**Zymomonas mobilis Sec-independent protein translocase protein TatA (tatA) [Q5NN66]**

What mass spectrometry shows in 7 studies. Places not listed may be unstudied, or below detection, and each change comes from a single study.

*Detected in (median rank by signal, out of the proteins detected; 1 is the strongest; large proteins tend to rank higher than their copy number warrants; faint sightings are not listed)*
• cultured cells | no. 880 of 1500 (7 studies, 640 to 940)

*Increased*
• sucrose-adapted growth vs glucose growth — extracellular fraction (culture supernatant) of Zymomonas mobilis ZM4 expressing Caulobacter crescentus glycosyl hydrolase GH3 — 1.8× (n=3)
• 0.15 M isobutanol vs untreated minimal medium — Zymomonas mobilis ZM4 cultures grown anaerobically — 1.6× (n=4)

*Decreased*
• aerobic vs anaerobic growth, rich medium, stationary phase — Zymomonas mobilis ZM4 cells grown in rich medium with glucose — 1.7× (n=3)